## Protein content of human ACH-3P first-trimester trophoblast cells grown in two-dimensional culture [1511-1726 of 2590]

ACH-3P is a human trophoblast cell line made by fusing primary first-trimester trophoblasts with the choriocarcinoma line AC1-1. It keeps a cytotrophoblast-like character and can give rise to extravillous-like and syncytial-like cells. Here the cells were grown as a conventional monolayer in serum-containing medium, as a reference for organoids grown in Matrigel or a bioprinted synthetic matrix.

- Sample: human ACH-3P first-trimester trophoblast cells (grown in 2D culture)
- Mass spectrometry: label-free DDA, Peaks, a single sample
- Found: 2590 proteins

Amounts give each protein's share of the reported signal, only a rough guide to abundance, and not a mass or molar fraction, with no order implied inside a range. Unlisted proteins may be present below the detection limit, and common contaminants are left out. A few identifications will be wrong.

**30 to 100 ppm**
- A0A8I5KVJ6 Galactose-1-phosphate uridyl transferase N-terminal domain-containing protein
- AAAS Aladin [Q9NRG9]
- ACACB Acetyl-CoA carboxylase 2 [O00763]
- ADPRS ADP-ribosylhydrolase ARH3 [Q9NX46]
- AGRN Agrin [O00468]
- ANP32CP Putative uncharacterized protein ANP32CP [O43423]
- AP2M1 AP-2 complex subunit mu [Q96CW1]
- AP3M1 AP-3 complex subunit mu-1 [Q9Y2T2]
- APLP2 Amyloid beta precursor like protein 2 [Q06481]
- APMAP Adipocyte plasma membrane-associated protein [Q9HDC9]
- ARFIP1 Arfaptin-1 [P53367]
- ARHGEF7 Rho guanine nucleotide exchange factor 7 [Q14155]
- ATAD3B ATPase family AAA domain-containing protein 3B [Q5T9A4]
- B4GALT1 Beta-1,4-galactosyltransferase 1 [P15291]
- BAIAP2 BAR/IMD domain containing adaptor protein 2 [I3L113]
- BCL2L2 Bcl-2-like protein 2 [Q92843]
- BZW2 Basic leucine zipper and W2 domains 2 [E7ETZ4]
- C4A Complement C4-A [A0A140TA32]
- C7orf50 Chromosome 7 open reading frame 50 [C9JQV0]
- CCDC86 Coiled-coil domain-containing protein 86 [Q9H6F5]
- CEBPZ CCAAT/enhancer-binding protein zeta [Q03701]
- CHLSN Protein cholesin [Q9BRJ6]
- CLPX ATP-dependent clpX-like chaperone, mitochondrial [O76031]
- COPB2 Coatomer subunit beta' [P35606]
- CPNE3 Copine-3 [O75131]
- CPT2 Carnitine palmitoyltransferase 2 [A0A1B0GTB8]
- CRK Adapter molecule crk [P46108]
- CUL3 Cullin-3 [Q13618]
- DARS2 Aspartate--tRNA ligase, mitochondrial [Q6PI48]
- DCUN1D5 DCN1-like protein 5 [Q9BTE7]
- DDX10 Probable ATP-dependent RNA helicase DDX10 [Q13206]
- DDX54 ATP-dependent RNA helicase DDX54 [Q8TDD1]
- DHX30 ATP-dependent RNA helicase DHX30 [Q7L2E3]
- DIABLO Diablo IAP-binding mitochondrial protein [Q9NR28]
- DNAJC5 DnaJ homolog subfamily C member 5 [Q9H3Z4]
- DNAJC8 DnaJ homolog subfamily C member 8 [O75937]
- DNM1 Dynamin-1 [Q05193]
- DPM1 Dolichol-phosphate mannosyltransferase subunit 1 [H0Y368]
- DRG1 Developmentally-regulated GTP-binding protein 1 [Q9Y295]
- DUSP12 Dual specificity protein phosphatase 12 [Q9UNI6]
- EED Polycomb protein EED [O75530]
- EIF2B4 Eukaryotic translation initiation factor 2B subunit delta [E7ERK9]
- EIF4E Eukaryotic translation initiation factor 4E [P06730]
- ELAC2 Zinc phosphodiesterase ELAC protein 2 [G5E9D5]
- EPHX1 Epoxide hydrolase 1 [P07099]
- ERH Enhancer of rudimentary homolog [P84090]
- ETFA Electron transfer flavoprotein subunit alpha [A0A8I5KT03]
- EXOSC10 Exosome complex component 10 [Q01780]
- EXOSC2 Exosome complex component RRP4 [Q13868]
- FADS3 Fatty acid desaturase 3 [Q9Y5Q0]
- FIP1L1 Pre-mRNA 3'-end-processing factor FIP1 [Q6UN15]
- FN3KRP Ketosamine-3-kinase [Q9HA64]
- FOXK1 Forkhead box protein K1 [P85037]
- GABPA GA-binding protein alpha chain [Q06546]
- GANAB Neutral alpha-glucosidase AB [Q14697]
- GBF1 Golgi brefeldin A resistant guanine nucleotide exchange factor 1 [A0A7I2V2L5]
- GIGYF2 GRB10-interacting GYF protein 2 [Q6Y7W6]
- GNAL Guanine nucleotide-binding protein G(olf) subunit alpha [P38405]
- GOLGB1 Golgin B1 [E7EU81]
- GSPT1 Eukaryotic peptide chain release factor GTP-binding subunit ERF3A [P15170]
- GYS1 Glycogen [starch] synthase, muscle [P13807]
- H0Y858 Toll-like receptor 9
- H0YJ60 Peroxisomal biogenesis factor 19
- HIKESHI Protein Hikeshi [Q53FT3]
- HNRNPC Heterogeneous nuclear ribonucleoproteins C1/C2 [P07910]
- HPF1 Histone PARylation factor 1 [Q9NWY4]
- HPRT1 Hypoxanthine-guanine phosphoribosyltransferase [P00492]
- HSBP1 Heat shock factor-binding protein 1 [O75506]
- HSDL2 Hydroxysteroid dehydrogenase-like protein 2 [Q6YN16]
- HTATSF1 17S U2 SnRNP complex component HTATSF1 [O43719]
- IGBP1 Immunoglobulin-binding protein 1 [P78318]
- IGF2R Cation-independent mannose-6-phosphate receptor [P11717]
- ITSN1 Intersectin-1 [Q15811]
- LARP4 La-related protein 4 [Q71RC2]
- LMNA Prelamin-A/C [P02545]
- LRWD1 Leucine-rich repeat and WD repeat-containing protein 1 [Q9UFC0]
- LUC7L Putative RNA-binding protein Luc7-like 1 [Q9NQ29]
- LUC7L3 Cisplatin resistance-associated overexpressed protein, isoform CRA_b [J3KPP4]
- M6PR Cation-dependent mannose-6-phosphate receptor [P20645]
- MAD1L1 Mitotic spindle assembly checkpoint protein MAD1 [Q9Y6D9]
- MCTS1 Malignant T-cell-amplified sequence 1 [Q9ULC4]
- MCTS2 Malignant T-cell-amplified sequence 2 [A0A3B3IRV3]
- MDC1 Mediator of DNA damage checkpoint protein 1 [Q14676]
- MEMO1 Protein MEMO1 [Q9Y316]
- MIX23 Protein MIX23 [H7C525]
- MMS19 MMS19 nucleotide excision repair protein homolog [Q96T76]
- MMTAG2 Multiple myeloma tumor-associated protein 2 [Q9BU76]
- MORF4L2 Mortality factor 4-like protein 2 [Q15014]
- MPST 3-mercaptopyruvate sulfurtransferase [P25325]
- MRPL12 Large ribosomal subunit protein bL12m [P52815]
- MRPL27 Large ribosomal subunit protein bL27m [Q9P0M9]
- MRPS18B Small ribosomal subunit protein mS40 [Q9Y676]
- MRPS23 Small ribosomal subunit protein mS23 [Q9Y3D9]
- MTA2 Metastasis-associated protein MTA2 [O94776]
- MYH10 Myosin-10 [P35580]
- NCAPH Condensin complex subunit 2 [Q15003]
- NCLN BOS complex subunit NCLN [Q969V3]
- NDRG3 Protein NDRG3 [Q9UGV2]
- NDUFB10 NADH dehydrogenase [ubiquinone] 1 beta subcomplex subunit 10 [O96000]
- NDUFS2 NADH dehydrogenase [ubiquinone] iron-sulfur protein 2, mitochondrial [A0A7I2V4X8]
- NDUFS8 NADH dehydrogenase [ubiquinone] iron-sulfur protein 8, mitochondrial [E9PPW7]
- NEDD4 E3 ubiquitin-protein ligase NEDD4 [P46934]
- NELFB Negative elongation factor B [A0A5H1ZRP4]
- NELFCD Negative elongation factor complex member C/D [H0UI80]
- NOC3L Nucleolar complex protein 3 homolog [Q8WTT2]
- NTPCR Chromosome 1 open reading frame 57, isoform CRA_a [Q5TDF0]
- NUMB Protein numb homolog [P49757]
- NUP88 Nucleoporin 88 [A0A8V8TQZ0]
- OCIAD1 OCIA domain-containing protein 1 [Q9NX40]
- OGA Protein O-GlcNAcase [O60502]
- OXSR1 Serine/threonine-protein kinase OSR1 [O95747]
- PABPN1 Polyadenylate-binding protein 2 [Q86U42]
- PAIP1 Polyadenylate-binding protein-interacting protein 1 [Q9H074]
- PALLD Palladin [Q8WX93]
- PAPOLA Poly(A) polymerase [G3XAH6]
- PARD6B Partitioning defective 6 homolog beta [Q9BYG5]
- PBXIP1 Pre-B-cell leukemia transcription factor-interacting protein 1 [Q96AQ6]
- PDCD6-AHRR PDCD6-AHRR readthrough (NMD candidate) [A0A6Q8PH81]
- PICALM Phosphatidylinositol-binding clathrin assembly protein [Q13492]
- PIN1 Peptidyl-prolyl cis-trans isomerase [K7EN45]
- PITPNA Phosphatidylinositol transfer protein alpha [I3L4H1]
- PLAA Phospholipase A-2-activating protein [Q9Y263]
- PLIN2 Perilipin-2 [Q99541]
- PLS1 Plastin-1 [Q14651]
- PON2 Paraoxonase [A0A0J9YXF2]
- PPFIBP2 Liprin-beta-2 [Q8ND30]
- PPID Peptidyl-prolyl cis-trans isomerase D [Q08752]
- PPP1R10 Serine/threonine-protein phosphatase 1 regulatory subunit 10 [Q96QC0]
- PRKAA1 5'-AMP-activated protein kinase catalytic subunit alpha-1 [Q13131]
- PRKACA cAMP-dependent protein kinase catalytic subunit alpha [P17612]
- PRKACB cAMP-dependent protein kinase catalytic subunit beta [P22694]
- PRKAR2A cAMP-dependent protein kinase type II-alpha regulatory subunit [P13861]
- PRMT1 Protein arginine N-methyltransferase 1 [Q99873]
- PRPS2 Ribose-phosphate pyrophosphokinase 2 [P11908]
- PSMA4 Proteasome subunit alpha type [H0YL69]
- PSMD4 26S proteasome non-ATPase regulatory subunit 4 [P55036]
- PTMA Prothymosin alpha [B8ZZQ6]
- PTPN11 protein-tyrosine-phosphatase [A0A1W2PPU4]
- PTPRF Receptor-type tyrosine-protein phosphatase F [P10586]
- PUM1 Pumilio homolog 1 [Q14671]
- QKI KH domain-containing RNA-binding protein QKI [Q96PU8]
- QNG1 Queuosine 5'-phosphate N-glycosylase/hydrolase [Q5T6V5]
- RAB1A Ras-related protein Rab-1A [P62820]
- RAB1B Ras-related protein Rab-1B [Q9H0U4]
- RAB3GAP1 Rab3 GTPase-activating protein catalytic subunit [Q15042]
- RAB41 Ras-related protein Rab-41 [Q5JT25]
- RAB5C Ras-related protein Rab-5C [P51148]
- RAI14 Ankycorbin [Q9P0K7]
- RAP1B Ras-related protein Rap-1b [P61224]
- RBFOX1 RNA binding protein fox-1 homolog 1 [Q9NWB1]
- RBM15 RNA-binding protein 15 [Q96T37]
- RBM34 RNA-binding protein 34 [P42696]
- REV3L DNA polymerase zeta catalytic subunit [O60673]
- RNF2 E3 ubiquitin-protein ligase RING2 [Q99496]
- RP2 Protein XRP2 [O75695]
- RPA1 Replication protein A 70 kDa DNA-binding subunit [P27694]
- RPAP3 RNA polymerase II-associated protein 3 [Q9H6T3]
- RRP15 RRP15-like protein [Q9Y3B9]
- SART3 Spliceosome associated factor 3, U4/U6 recycling protein [Q15020]
- SEC23A Protein transport protein Sec23A [Q15436]
- SEC24A Protein transport protein Sec24A [O95486]
- SELENOH Selenoprotein H [Q8IZQ5]
- SEPTIN8 Septin-8 [Q92599]
- SF3A2 Splicing factor 3A subunit 2 [Q15428]
- SKP1 S-phase kinase-associated protein 1 [P63208]
- SLC27A6 Long-chain fatty acid transport protein 6 [Q9Y2P4]
- SMARCE1 SWI/SNF-related matrix-associated actin-dependent regulator of chromatin subfamily E member 1 [Q969G3]
- SON Protein SON [P18583]
- SPARC SPARC [P09486]
- SRM Spermidine synthase [P19623]
- STK24 Serine/threonine kinase 24 [B4DR80]
- STOML2 Stomatin-like protein 2, mitochondrial [Q9UJZ1]
- STT3A Dolichyl-diphosphooligosaccharide--protein glycosyltransferase subunit STT3A [P46977]
- SUCLG1 Succinate--CoA ligase [ADP/GDP-forming] subunit alpha, mitochondrial [P53597]
- TAF15 TATA-binding protein-associated factor 2N [Q92804]
- TBL1XR1 F-box-like/WD repeat-containing protein TBL1XR1 [Q9BZK7]
- TFIP11 Tuftelin-interacting protein 11 [Q9UBB9]
- THOP1 Thimet oligopeptidase [P52888]
- TIA1 Cytotoxic granule associated RNA binding protein TIA1 [P31483]
- TMA16 Translation machinery-associated protein 16 [H0Y9X1]
- TMX3 Protein disulfide-isomerase TMX3 [Q96JJ7]
- TNFAIP8 Tumor necrosis factor alpha-induced protein 8 [O95379]
- TP53BP1 TP53-binding protein 1 [Q12888]
- TWF2 Twinfilin-2 [Q6IBS0]
- UBAP2L Ubiquitin associated protein 2 like [F8W726]
- UBE2D3 Ubiquitin-conjugating enzyme E2 D3 [P61077]
- UBE2O (E3-independent) E2 ubiquitin-conjugating enzyme [Q9C0C9]
- UBE2V1 Ubiquitin-conjugating enzyme E2 variant 1 [Q13404]
- UTP14A U3 small nucleolar RNA-associated protein 14 homolog A [Q9BVJ6]
- UTP14C U3 small nucleolar RNA-associated protein 14 homolog C [Q5TAP6]
- UTP15 U3 small nucleolar RNA-associated protein 15 homolog [H0Y8P4]
- VAPB Vesicle-associated membrane protein-associated protein B/C [O95292]
- VPS33B Vacuolar protein sorting-associated protein 33B [Q9H267]
- VPS45 Vacuolar protein sorting 45 homolog [A0A8V8TNR0]
- VRK1 VRK serine/threonine kinase 1 [A0A7P0T838]
- WDR75 WD repeat-containing protein 75 [Q8IWA0]
- XPC DNA repair protein complementing XP-C cells [Q01831]
- ZC3H4 Zinc finger CCCH domain-containing protein 4 [Q9UPT8]
- ZC3HAV1 Zinc finger CCCH-type antiviral protein 1 [Q7Z2W4]
- ZC3HC1 Zinc finger C3HC-type protein 1 [Q86WB0]
- ZCCHC8 Zinc finger CCHC domain-containing protein 8 [Q6NZY4]
- ZNF622 Cytoplasmic 60S subunit biogenesis factor ZNF622 [Q969S3]

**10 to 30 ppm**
- ATAD3A ATPase family AAA domain-containing protein 3A [Q9NVI7]
- AURKB Aurora kinase B [Q96GD4]
- COPS3 COP9 signalosome complex subunit 3 [Q9UNS2]
- EIF4A2 Eukaryotic initiation factor 4A-II [Q14240]
- FAM3C Protein FAM3C [Q92520]
- GSS Glutathione synthetase [A0A2R8Y430]
- H0YA22 coproporphyrinogen oxidase
- HDGFL3 Hepatoma-derived growth factor-related protein 3 [Q9Y3E1]
- HDHD5 Haloacid dehalogenase-like hydrolase domain-containing 5 [Q9BXW7]
- HEXA beta-N-acetylhexosaminidase [A0A804HLJ5]
- MRPL24 Large ribosomal subunit protein uL24m [Q96A35]
- MRPL9 Large ribosomal subunit protein bL9m [Q9BYD2]
- NT5C2 5'-nucleotidase, cytosolic II [A0A6Q8PHB5]
- UTP18 U3 small nucleolar RNA-associated protein 18 homolog [Q9Y5J1]